# Ixodes ricinus A0A0K8R3L7 (Nucleoside diphosphate kinase)

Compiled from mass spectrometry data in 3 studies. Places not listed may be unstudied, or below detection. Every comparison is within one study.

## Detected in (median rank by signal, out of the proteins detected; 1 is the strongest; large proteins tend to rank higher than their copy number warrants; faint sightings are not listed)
* hemocytes [rank 91 of 220 (1 study)]
* midgut [rank 240 of 940 (2 studies, 150 to 320)]

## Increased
* 3 days of feeding vs unfed [midgut of adult female Ixodes ricinus ticks]: 1.8-fold (n=3)
* 5 days of feeding vs unfed [midgut of adult female Ixodes ricinus ticks]: 2.3-fold (n=3)
* 4 days after detachment vs unfed [midgut of adult female Ixodes ricinus ticks]: 2.1-fold (n=3)
* 6 days after detachment vs unfed [midgut of adult female Ixodes ricinus ticks]: 2.3-fold (n=3)
* 11 days after detachment vs unfed [midgut of adult female Ixodes ricinus ticks]: 3.5-fold (n=3)